== Cytoplasmic dynein 1 light intermediate chain 1 (DYNC1LI1), Gallus gallus ==

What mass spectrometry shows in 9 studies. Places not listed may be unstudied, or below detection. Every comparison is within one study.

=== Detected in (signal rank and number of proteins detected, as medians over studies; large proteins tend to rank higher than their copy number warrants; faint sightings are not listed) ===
bursa of Fabricius (Gallus gallus with Reticuloendotheliosis virus)  no. 420 of 5600 (1 study)
embryonic fibroblasts  no. 330 of 2300 (1 study)
brain  no. 670 of 6300 (1 study)
DT40 cells  no. 730 of 5100 (2 studies, 570 to 880)
midbrain  no. 780 of 5800 (1 study)
DF-1 cells  no. 590 of 2800 (1 study)
DF-1 cells (Gallus gallus with Infectious bursal disease virus)  no. 640 of 2900 (1 study)
liver  no. 1900 of 5300 (1 study)

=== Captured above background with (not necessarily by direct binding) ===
anti-GFP pull-down of PCM1-GFP vs IgG control pull-down, in CEP152 knockout cells — pull-downs of centriolar satellites from sucrose gradient fractions of chicken CEP152 knockout DT40 cells expressing PCM1-GFP — 17-fold (n=3)

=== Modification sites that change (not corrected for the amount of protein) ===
S502 phosphorylation (Q90828): cold storage at 16 °C for 1 day vs fresh — chicken embryos (blastoderm) — 1.3-fold higher (n=3)